# Neurospora crassa NCU00575 (Glucokinase)

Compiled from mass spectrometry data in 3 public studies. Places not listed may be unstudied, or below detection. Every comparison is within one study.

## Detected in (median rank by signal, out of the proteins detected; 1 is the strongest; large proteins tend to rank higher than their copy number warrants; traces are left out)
conidia  rank 140 of 3600 (1 study)
mycelium  rank 160 of 3600 (1 study)
cultured cells  rank 150 of 3200 (2 studies, 110 to 190)